Oryza sativa Os02g0820400 (Os02g0820400 protein) [Q6K714]

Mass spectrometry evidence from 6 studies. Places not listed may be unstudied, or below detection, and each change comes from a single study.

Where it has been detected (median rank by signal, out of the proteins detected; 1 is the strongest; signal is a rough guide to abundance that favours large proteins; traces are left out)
shoot: no. 1300 of 4300 (1 study)
shoot (Oryza sativa with Rhizoctonia solani): no. 1300 of 4300 (1 study)
leaf: no. 2300 of 7700 (4 studies, 1900 to 2700)
seedling: no. 2600 of 4200 (1 study)
seed: no. 3500 of 6000 (1 study)

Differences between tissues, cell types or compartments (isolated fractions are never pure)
Oryza sativa | seed vs leaf | 2.8-fold lower (n=3)